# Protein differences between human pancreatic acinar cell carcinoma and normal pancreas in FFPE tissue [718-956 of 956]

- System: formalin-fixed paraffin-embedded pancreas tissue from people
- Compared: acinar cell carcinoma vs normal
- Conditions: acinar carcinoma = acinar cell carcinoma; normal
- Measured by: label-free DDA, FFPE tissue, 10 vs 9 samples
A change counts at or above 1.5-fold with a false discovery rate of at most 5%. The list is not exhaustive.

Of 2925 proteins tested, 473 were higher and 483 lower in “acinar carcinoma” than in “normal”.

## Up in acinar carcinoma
gene	accession	protein name	factor	q
YWHAG	P61981	14-3-3 protein gamma	1.7x	0.0003
GNB2	P62879	Guanine nucleotide-binding protein G(I)/G(S)/G(T) subunit beta-2	1.7x	5e-05
HACD3	Q9P035	Very-long-chain (3R)-3-hydroxyacyl-CoA dehydratase 3	1.7x	0.01
TPM3	P06753	Tropomyosin alpha-3 chain	1.7x	9e-06
H3C15	Q71DI3	Histone H3.2	1.7x	0.006
GPX1	P07203	Glutathione peroxidase 1	1.7x	0.03
FKBP4	Q02790	Peptidyl-prolyl cis-trans isomerase FKBP4	1.7x	0.002
ORM2	P19652	Alpha-1-acid glycoprotein 2	1.7x	0.007
RBBP4	Q09028	Histone-binding protein RBBP4	1.7x	0.0008
LGALS3	Q6NVH9	Galectin	1.7x	0.01
TPR	P12270	Nucleoprotein TPR	1.7x	0.02
MYO6	Q9UM54	Unconventional myosin-VI	1.7x	0.02
CAPRIN1	Q14444	Caprin-1	1.7x	6e-06
SSB	P05455	Lupus La protein	1.7x	7e-05
TARDBP	Q13148	TAR DNA-binding protein 43	1.7x	1e-05
GMPS	P49915	GMP synthase [glutamine-hydrolyzing]	1.7x	0.0006
LYPLA1	O75608	Acyl-protein thioesterase 1	1.7x	5e-05
GPD2	P43304	Glycerol-3-phosphate dehydrogenase, mitochondrial	1.7x	0.01
ACP1	P24666	Low molecular weight phosphotyrosine protein phosphatase	1.7x	0.001
RECQL	P46063	ATP-dependent DNA helicase Q1	1.7x	0.01
RBM25	P49756	RNA-binding protein 25	1.7x	0.0003
CLU	P10909	Clusterin	1.7x	0.02
ORM1	P02763	Alpha-1-acid glycoprotein 1	1.7x	0.002
FABP3	P05413	Fatty acid-binding protein, heart	1.7x	0.02
SYMPK	Q92797	Symplekin	1.7x	0.007
TRA2A	Q13595	Transformer-2 protein homolog alpha	1.6x	0.02
IRF2BP2	Q7Z5L9	Interferon regulatory factor 2-binding protein 2	1.6x	0.004
PTMA	P06454	Prothymosin alpha	1.6x	0.03
NASP	P49321	Nuclear autoantigenic sperm protein	1.6x	0.05
TLN1	Q9Y490	Talin-1	1.6x	0.0004
POLR2E	P19388	DNA-directed RNA polymerases I, II, and III subunit RPABC1	1.6x	0.02
TBL1XR1	Q9BZK7	F-box-like/WD repeat-containing protein TBL1XR1	1.6x	0.03
LUC7L3	O95232	Luc7-like protein 3	1.6x	9e-05
RNPS1	Q15287	RNA-binding protein with serine-rich domain 1	1.6x	0.0004
TPM2	P07951	Tropomyosin beta chain	1.6x	0.04
GAR1	Q9NY12	H/ACA ribonucleoprotein complex subunit 1	1.6x	0.0004
SMC3	Q9UQE7	Structural maintenance of chromosomes protein 3	1.6x	0.03
CHCHD2/CHCHD2P9	Q9Y6H1	Coiled-coil-helix-coiled-coil-helix domain-containing protein 2	1.6x	0.02
GNAI2	P04899	Guanine nucleotide-binding protein G(i) subunit alpha-2	1.6x	0.009
TOMM40	O96008	Mitochondrial import receptor subunit TOM40 homolog	1.6x	0.007
HUWE1	Q7Z6Z7	E3 ubiquitin-protein ligase HUWE1	1.6x	0.001
PDP1	Q9P0J1	[Pyruvate dehydrogenase [acetyl-transferring]]-phosphatase 1, mitochondrial	1.6x	0.04
TUBB6	Q9BUF5	Tubulin beta-6 chain	1.6x	0.01
TBCD	Q9BTW9	Tubulin-specific chaperone D	1.6x	0.002
NDRG1	Q92597	Protein NDRG1	1.6x	0.02
PPME1	Q9Y570	Protein phosphatase methylesterase 1	1.6x	0.02
AP2A1	O95782	AP-2 complex subunit alpha-1	1.6x	3e-05
ERH	P84090	Enhancer of rudimentary homolog	1.6x	0.01
APOH	P02749	Beta-2-glycoprotein 1	1.6x	0.05
ZNF207	O43670	BUB3-interacting and GLEBS motif-containing protein ZNF207	1.6x	0.001
IPO9	Q96P70	Importin-9	1.6x	0.003
VBP1	P61758	Prefoldin subunit 3	1.6x	0.001
PFAS	O15067	Phosphoribosylformylglycinamidine synthase	1.6x	0.05
SF3B4	Q15427	Splicing factor 3B subunit 4	1.6x	0.01
CTSA	P10619	Lysosomal protective protein	1.6x	0.007
TNPO3	Q9Y5L0	Transportin-3	1.6x	0.04
SCRIB	Q14160	Protein scribble homolog	1.6x	0.02
PKM	P14618	Pyruvate kinase PKM	1.6x	0.006
SARNP	P82979	SAP domain-containing ribonucleoprotein	1.6x	0.0005
CTBP1	Q13363	C-terminal-binding protein 1	1.6x	0.002
MYG1	Q9HB07	MYG1 exonuclease	1.6x	0.03
CSRP1	P21291	Cysteine and glycine-rich protein 1	1.6x	0.01
LAP3	P28838	Cytosol aminopeptidase	1.6x	0.03
SF1	Q15637	Splicing factor 1	1.6x	2e-05
PRPF19	Q9UMS4	Pre-mRNA-processing factor 19	1.6x	0.0001
SFPQ	P23246	Splicing factor, proline- and glutamine-rich	1.6x	0.0003
PSME3	P61289	Proteasome activator complex subunit 3	1.6x	0.002
SET	Q01105	Protein SET	1.6x	0.002
TIAL1	Q01085	Nucleolysin TIAR	1.6x	0.001
BAG6	P46379	Large proline-rich protein BAG6	1.6x	0.007
USP5	P45974	Ubiquitin carboxyl-terminal hydrolase 5	1.6x	0.0002
ILF3	Q12906	Interleukin enhancer-binding factor 3	1.6x	9e-06
UBA3	Q8TBC4	NEDD8-activating enzyme E1 catalytic subunit	1.6x	0.03
RAB7A	P51149	Ras-related protein Rab-7a	1.6x	0.0004
SNRPA	P09012	U1 small nuclear ribonucleoprotein A	1.6x	0.0002
HNRNPM	P52272	Heterogeneous nuclear ribonucleoprotein M	1.6x	4e-06
SERPINA1	P01009	Alpha-1-antitrypsin	1.6x	0.03
BLVRA	P53004	Biliverdin reductase A	1.6x	0.001
DDX17	Q92841	Probable ATP-dependent RNA helicase DDX17	1.6x	1e-05
SRRM2	Q9UQ35	Serine/arginine repetitive matrix protein 2	1.6x	3e-05
SKP1	P63208	S-phase kinase-associated protein 1	1.6x	0.0004
NUP35	Q8NFH5	Nucleoporin NUP35	1.6x	0.005
RUVBL1	Q9Y265	RuvB-like 1	1.6x	7e-05
USP9X	Q93008	Ubiquitin carboxyl-terminal hydrolase 9X	1.6x	0.0004
MAPRE1	Q15691	Microtubule-associated protein RP/EB family member 1	1.5x	0.0002
DPY30	Q9C005	Protein dpy-30 homolog	1.5x	0.004
CFL1	P23528	Cofilin-1	1.5x	0.005
RAB3GAP2	Q9H2M9	Rab3 GTPase-activating protein non-catalytic subunit	1.5x	0.009
PSMC3	P17980	26S proteasome regulatory subunit 6A	1.5x	1e-05
CBR1	P16152	Carbonyl reductase [NADPH] 1	1.5x	0.005
U2AF2	P26368	Splicing factor U2AF 65 kDa subunit	1.5x	7e-05
RAD23B	P54727	UV excision repair protein RAD23 homolog B	1.5x	0.005
SCARB2	Q14108	Lysosome membrane protein 2	1.5x	0.01
SF3B3	Q15393	Splicing factor 3B subunit 3	1.5x	7e-05
GRB2	P62993	Growth factor receptor-bound protein 2	1.5x	0.01
HDGF	P51858	Hepatoma-derived growth factor	1.5x	0.0005
MOB4	Q9Y3A3	MOB-like protein phocein	1.5x	0.01
TIMM13	Q9Y5L4	Mitochondrial import inner membrane translocase subunit Tim13	1.5x	0.02
DHX9	Q08211	ATP-dependent RNA helicase A	1.5x	7e-05
HNRNPU	Q00839	Heterogeneous nuclear ribonucleoprotein U	1.5x	0.0004
PGM2	Q96G03	Phosphopentomutase	1.5x	0.02
MYL6	P60660	Myosin light polypeptide 6	1.5x	0.002
TXNL1	O43396	Thioredoxin-like protein 1	1.5x	0.0007
SRI	P30626	Sorcin	1.5x	0.002
BOLA2	Q9H3K6	BolA-like protein 2	1.5x	0.003
CHTOP	Q9Y3Y2	Chromatin target of PRMT1 protein	1.5x	0.003
SUB1	P53999	Activated RNA polymerase II transcriptional coactivator p15	1.5x	0.009
ACTR2	P61160	Actin-related protein 2	1.5x	0.002
PRMT1	Q99873	Protein arginine N-methyltransferase 1	1.5x	0.003
PPP1CA	P62136	Serine/threonine-protein phosphatase PP1-alpha catalytic subunit	1.5x	3e-05
LSM6	P62312	U6 snRNA-associated Sm-like protein LSm6	1.5x	0.02
HNRNPK	P61978	Heterogeneous nuclear ribonucleoprotein K	1.5x	2e-05
USP14	P54578	Ubiquitin carboxyl-terminal hydrolase 14	1.5x	0.02
HNRNPA3	P51991	Heterogeneous nuclear ribonucleoprotein A3	1.5x	0.02
LSM7	Q9UK45	U6 snRNA-associated Sm-like protein LSm7	1.5x	0.02
SNRPB	P14678	Small nuclear ribonucleoprotein-associated proteins B and B'	1.5x	0.002
EIF6	P56537	Eukaryotic translation initiation factor 6	1.5x	0.0003
ANP32B	Q92688	Acidic leucine-rich nuclear phosphoprotein 32 family member B	1.5x	0.04
TSNAX	Q99598	Translin-associated protein X	1.5x	0.002

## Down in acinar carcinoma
symbol	protein id	protein name	factor	q
RPL18	Q07020	Large ribosomal subunit protein eL18	1.7x	1e-05
DDT/DDTL	P30046	D-dopachrome decarboxylase	1.7x	0.05
ARCN1	P48444	Coatomer subunit delta	1.7x	6e-06
RPS9	P46781	Small ribosomal subunit protein uS4	1.7x	0.0001
PACSIN2	Q9UNF0	Protein kinase C and casein kinase substrate in neurons protein 2	1.7x	0.0006
SUCLG1	P53597	Succinate--CoA ligase [ADP/GDP-forming] subunit alpha, mitochondrial	1.7x	0.0008
EIF3H	O15372	Eukaryotic translation initiation factor 3 subunit H	1.7x	2e-05
EIF2S3/EIF2S3B	P41091	Eukaryotic translation initiation factor 2 subunit 3	1.7x	0.0001
SFXN2	Q96NB2	Sideroflexin-2	1.7x	0.02
CASP7	P55210	Caspase-7	1.7x	0.02
RPS11	P62280	Small ribosomal subunit protein uS17	1.7x	5e-05
MARCKS	P29966	Myristoylated alanine-rich C-kinase substrate	1.7x	0.01
COPB1	P53618	Coatomer subunit beta	1.7x	2e-06
TPT1	P13693	Translationally-controlled tumor protein	1.7x	0.0002
PPCS	Q9HAB8	Phosphopantothenate--cysteine ligase	1.7x	0.002
MYCBP	Q99417	c-Myc-binding protein	1.7x	0.05
CAMK1D	Q8IU85	Calcium/calmodulin-dependent protein kinase type 1D	1.7x	0.0002
EIF3L	Q9Y262	Eukaryotic translation initiation factor 3 subunit L	1.7x	6e-05
NDUFB9	Q9Y6M9	NADH dehydrogenase [ubiquinone] 1 beta subcomplex subunit 9	1.7x	0.007
PCCA	P05165	Propionyl-CoA carboxylase alpha chain, mitochondrial	1.7x	0.0003
LHPP	Q9H008	Phospholysine phosphohistidine inorganic pyrophosphate phosphatase	1.7x	0.03
RPL5	P46777	Large ribosomal subunit protein uL18	1.7x	2e-05
ABCE1	P61221	ATP-binding cassette sub-family E member 1	1.7x	1e-05
RPL15	P61313	Large ribosomal subunit protein eL15	1.7x	0.0001
CCDC47	Q96A33	PAT complex subunit CCDC47	1.7x	0.0009
STXBP3	O00186	Syntaxin-binding protein 3	1.7x	0.0009
CLYBL	Q8N0X4	Citramalyl-CoA lyase, mitochondrial	1.7x	0.05
DHRS7B	Q6IAN0	Dehydrogenase/reductase SDR family member 7B	1.7x	0.006
HBS1L	Q9Y450	HBS1-like protein	1.7x	0.03
S100A10	P60903	Protein S100-A10	1.7x	0.008
MMUT	P22033	Methylmalonyl-CoA mutase, mitochondrial	1.7x	0.02
RPL14	Q6IPH7	Large ribosomal subunit protein eL14	1.7x	5e-05
APOOL	Q6UXV4	MICOS complex subunit MIC27	1.7x	0.02
PCCB	P05166	Propionyl-CoA carboxylase beta chain, mitochondrial	1.7x	0.002
RPLP2	P05387	Large ribosomal subunit protein P2	1.7x	1e-05
RPL37A	P61513	Large ribosomal subunit protein eL43	1.7x	0.01
ND4	Q305P2	NADH-ubiquinone oxidoreductase chain 4	1.7x	0.0008
GMPPB	Q9Y5P6	Mannose-1-phosphate guanylyltransferase catalytic subunit beta	1.7x	0.0004
SEC23B	Q15437	Protein transport protein Sec23B	1.6x	0.0002
RPL13A/RPL13AP3	P40429	Large ribosomal subunit protein uL13	1.6x	0.0002
COPA	P53621	Coatomer subunit alpha	1.6x	6e-06
ALAD	P13716	Delta-aminolevulinic acid dehydratase	1.6x	0.002
VPS26C	O14972	Vacuolar protein sorting-associated protein 26C	1.6x	0.01
RPS23	P62266	Small ribosomal subunit protein uS12	1.6x	0.0007
MIA3	Q5JRA6	Transport and Golgi organization protein 1 homolog	1.6x	0.02
LDHD	Q86WU2	Probable D-lactate dehydrogenase, mitochondrial	1.6x	0.02
ERLEC1	Q96DZ1	Endoplasmic reticulum lectin 1	1.6x	0.03
ATP1B1	P05026	Sodium/potassium-transporting ATPase subunit beta-1	1.6x	0.004
ANO6	Q4KMQ2	Anoctamin-6	1.6x	0.03
NUDT2	P50583	Bis(5'-nucleosyl)-tetraphosphatase [asymmetrical]	1.6x	0.02
RPS3A	P61247	Small ribosomal subunit protein eS1	1.6x	0.0002
HM13	Q8TCT9	Signal peptide peptidase	1.6x	0.005
EIF2D	P41214	Eukaryotic translation initiation factor 2D	1.6x	0.04
MPST	P25325	3-mercaptopyruvate sulfurtransferase	1.6x	0.002
NDUFB4	O95168	NADH dehydrogenase [ubiquinone] 1 beta subcomplex subunit 4	1.6x	0.01
ND5	D7P652	NADH-ubiquinone oxidoreductase chain 5	1.6x	0.01
TPD52	P55327	Tumor protein D52	1.6x	0.008
MTMR12	Q9C0I1	Myotubularin-related protein 12	1.6x	0.01
HDDC2	Q7Z4H3	5'-deoxynucleotidase HDDC2	1.6x	0.006
EIF3M	Q7L2H7	Eukaryotic translation initiation factor 3 subunit M	1.6x	0.0002
CMPK1	P30085	UMP-CMP kinase	1.6x	0.0006
MPC2	O95563	Mitochondrial pyruvate carrier 2	1.6x	0.002
ERLIN2	O94905	Erlin-2	1.6x	0.009
RPLP0	P05388	Large ribosomal subunit protein uL10	1.6x	6e-05
RPS15A	P62244	Small ribosomal subunit protein uS8	1.6x	0.001
TM9SF3	Q9HD45	Transmembrane 9 superfamily member 3	1.6x	0.0002
GOSR1	O95249	Golgi SNAP receptor complex member 1	1.6x	0.007
MYDGF	Q969H8	Myeloid-derived growth factor	1.6x	0.0007
PPA2	Q9H2U2	Inorganic pyrophosphatase 2, mitochondrial	1.6x	0.02
RPS2	P15880	Small ribosomal subunit protein uS5	1.6x	0.0001
FAU	P62861	Ubiquitin-like FUBI-ribosomal protein eS30 fusion protein	1.6x	0.01
NDUFA9	Q16795	NADH dehydrogenase [ubiquinone] 1 alpha subcomplex subunit 9, mitochondrial	1.6x	0.0008
RPS3	P23396	Small ribosomal subunit protein uS3	1.6x	2e-05
FARSB	Q9NSD9	Phenylalanine--tRNA ligase beta subunit	1.6x	0.004
VPS36	Q86VN1	Vacuolar protein-sorting-associated protein 36	1.6x	0.02
MLEC	Q14165	Malectin	1.6x	0.001
COX4I1	P13073	Cytochrome c oxidase subunit 4 isoform 1, mitochondrial	1.6x	0.002
ATG3	Q9NT62	Ubiquitin-like-conjugating enzyme ATG3	1.6x	0.03
VPS45	Q9NRW7	Vacuolar protein sorting-associated protein 45	1.6x	7e-05
SAR1B	Q9Y6B6	Small COPII coat GTPase SAR1B	1.6x	0.005
AUH	Q13825	Methylglutaconyl-CoA hydratase, mitochondrial	1.6x	0.01
HP1BP3	Q5SSJ5	Heterochromatin protein 1-binding protein 3	1.6x	0.002
PDIA3	P30101	Protein disulfide-isomerase A3	1.6x	0.0004
VARS1	P26640	Valine--tRNA ligase	1.6x	0.003
LRRC47	Q8N1G4	Leucine-rich repeat-containing protein 47	1.6x	0.006
GTPBP1	O00178	GTP-binding protein 1	1.6x	0.02
EIF1AX	P47813	Eukaryotic translation initiation factor 1A, X-chromosomal	1.6x	0.02
NADK2	Q4G0N4	NAD kinase 2, mitochondrial	1.6x	0.003
SHPK	Q9UHJ6	Sedoheptulokinase	1.6x	0.005
RPL11	P62913	Large ribosomal subunit protein uL5	1.6x	0.0004
TMEM14C	Q9P0S9	Transmembrane protein 14C	1.6x	0.02
H2AX/H2AC1	P16104	Histone H2AX	1.6x	0.02
FCSK	Q8N0W3	L-fucose kinase	1.6x	0.02
AKR1A1	P14550	Aldo-keto reductase family 1 member A1	1.6x	0.0005
COPG1	Q9Y678	Coatomer subunit gamma-1	1.5x	6e-05
LTN1	O94822	E3 ubiquitin-protein ligase listerin	1.5x	0.04
RPL31	P62899	Large ribosomal subunit protein eL31	1.5x	0.002
DAD1	P61803	Dolichyl-diphosphooligosaccharide--protein glycosyltransferase subunit DAD1	1.5x	0.007
RPL30	P62888	Large ribosomal subunit protein eL30	1.5x	0.0001
GNAI3	P08754	Guanine nucleotide-binding protein G(i) subunit alpha-3	1.5x	0.004
RPS12	P25398	Small ribosomal subunit protein eS12	1.5x	2e-05
RPL23	P62829	Large ribosomal subunit protein uL14	1.5x	0.0001
PTER	Q96BW5	N-acetyltaurine hydrolase	1.5x	0.01
AP1G1	O43747	AP-1 complex subunit gamma-1	1.5x	0.0001
EMC1	Q8N766	ER membrane protein complex subunit 1	1.5x	0.002
RPS8	P62241	Small ribosomal subunit protein eS8	1.5x	0.0006
SYNGR2	O43760	Synaptogyrin-2	1.5x	0.02
SEC24B	O95487	Protein transport protein Sec24B	1.5x	0.002
RPL27A	P46776	Large ribosomal subunit protein uL15	1.5x	0.002
HADH	Q16836	Hydroxyacyl-coenzyme A dehydrogenase, mitochondrial	1.5x	0.03
RPS17	P08708	Small ribosomal subunit protein eS17	1.5x	0.0003
GLTP	Q9NZD2	Glycolipid transfer protein	1.5x	0.03
CHMP2A	O43633	Charged multivesicular body protein 2a	1.5x	0.03
TBC1D15	Q8TC07	TBC1 domain family member 15	1.5x	0.007
GATD3	H7C1F6	Glutamine amidotransferase class 1 domain containing 3	1.5x	0.009
PDHX	O00330	Pyruvate dehydrogenase protein X component, mitochondrial	1.5x	0.03
NDUFV1	P49821	NADH dehydrogenase [ubiquinone] flavoprotein 1, mitochondrial	1.5x	0.007
SELENOF	O60613	Selenoprotein F	1.5x	0.01
H1-4	P10412	Histone H1.4	1.5x	0.009
CLPTM1L	Q96KA5	Lipid scramblase CLPTM1L	1.5x	0.03